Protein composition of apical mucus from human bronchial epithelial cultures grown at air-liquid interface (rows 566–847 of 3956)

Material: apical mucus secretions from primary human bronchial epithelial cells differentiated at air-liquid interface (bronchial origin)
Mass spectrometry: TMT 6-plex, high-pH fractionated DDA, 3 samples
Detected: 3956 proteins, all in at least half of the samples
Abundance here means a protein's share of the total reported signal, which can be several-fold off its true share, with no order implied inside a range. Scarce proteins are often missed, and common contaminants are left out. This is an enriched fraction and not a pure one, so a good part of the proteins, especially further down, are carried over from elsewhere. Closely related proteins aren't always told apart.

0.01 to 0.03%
A0A3Q1LL35 (Uncharacterized protein); A0A3Q1LU30 (Ubiquitin-ribosomal protein eS31 fusion protein); A2ML1; ACADVL; ACLY; ACOT1; ACSS2; ACTR1A; ACTR1B; ADAM10; ADH1C; AGR3; AHCYL1.
AHNAK2; AKR1B1; ALDH9A1; ANXA7; AP1B1; AP2A1; APEH; APOD; APOE; APRT; ARCN1; ARF4; ARPC3.
ARPC5; ARSA; ATP2A2; ATP5F1C; ATP6AP2; ATP8B1; B4GALT4; BCAP31; BMP1; BZW1; C2; C6orf132; CALU.
CANT1; CAPG; CAPZA1; CCDC80; CCT3; CCT6A; CD47; CDC37; CDH3; CDK14; CDK16; CDK17; CDK2.
CDK5; CDK6; CDK9; CFI; CHMP2B; CHMP4B; CKAP4; CKB; CKMT1A; CNN2; COL7A1; COMT; COPB1.
COPG1; CORO1B; CORO1C; COX4I1; CPE; CPM; CST6; CTBS; CTNNA1; CTNND1; CTSL; CTSZ; CXCL1.
DARS1; DDB1; DDX1; DDX39B; DDX3X; DLST; DNASE2; DNM2; DPP7; ECH1; ECHS1; ECM1; EEA1.
EEF1B2; EEF1D; EFHD2; EIF3B; EIF4A3; EIF4G1; EIF5A; ERAP1; ETFB; FAT1; FBLN1; FDPS; FGFBP1.
FGFR2; FGFR3; FKBP4; FLOT1; FLOT2; FREM2; FTH1; GALNT4; GART; GBP1; GCLC; GCN1; GCNT3.
GDA; GFPT1; GFUS; GGCT; GGH; GGT1; GIPC1; GLA; GLG1; GLOD4; GLUL; GPD1L; GRB2.
GSPT1; GSTO1; GUSB; HDLBP; HEBP2; HNRNPL; HNRNPR; HNRNPUL2; HSD17B4; HSPH1; IARS1; IDH3A; IL1RN.
IL6ST; ILF2; IQGAP2; ITGAV; KLK13; KRAS; LAMP1; LIMA1; LMAN1; LMNB1; LOC533307; LOXL4; LRPPRC.
MACF1; MAN2A1; MMP1; MMP13; MMP2; MMP7; MYO5B; NAGK; NAGLU; NARS1; NIBAN1; NOMO1; NONO.
NQO1; NRAS; NSF; PA2G4; PABPC4; PAFAH1B1; PALS1; PCBP2; PDIA6; PDLIM1; PDXK; PFKL; PGM2L1.
PHB1; PITPNA; PLCB3; PLIN3; PLOD1; PLOD2; PLTP; PML; PPIC; PPP2CB; PRKAR2A; PRKCD; PSMA2.
PSMB1; PSMB10; PSMB5; PSMC1; PSMC2; PSMC3; PSMD11; PSMD13; PSMD14; PSMD2; PTBP1; PTGFRN; PTGR1.
PTPRJ; PTPRK; QARS1; RAB25; RAB27B; RAB5A; RAB5B; RAI14; RALB; RCN1; REEP5; RP2; RPL10A.
RPL11; RPL12; RPL18A; RPL21; RPL5; RPL7A; RPL8; RPLP0; RPS11; RPS13; RPS16; RPS18; RPS20.
RPS4Y1; RRAS; RRAS2; RUVBL2; S100A14; SAA1; SAA2; SARG; SCEL; SCP2; SCPEP1; SEC31A; SERPINB13.
SFPQ; SH3BP4; SRC; ST13; STAT1; STK10; STX3; TAGLN; TCN2; TES; TIMP1; TIMP2; TJP2.
TMED10; TNFSF10; TNKS1BP1; TPP1; TRAP1; TRIM28; TWF1; UBA6; UBE2N; UBE2V1; UBE2V2; UQCRC2; USO1.
USP14; VAPA; VARS1; VDAC3; VPS26A; VPS35; VTCN1; VWA5A; XPNPEP1.